**TG 17:2_36:2**

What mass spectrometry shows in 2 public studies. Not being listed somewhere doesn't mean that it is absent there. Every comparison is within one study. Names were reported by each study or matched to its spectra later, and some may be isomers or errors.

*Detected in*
melanoma xenograft tumor (Homo sapiens with Mus musculus) [1 study]
blood plasma (Homo sapiens) [1 study]
blood plasma (Mus musculus) [1 study]

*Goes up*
long-chain triglyceride ketogenic diet vs control diet [plasma of mice bearing WM47 human melanoma xenografts]: 2.2× (n=7)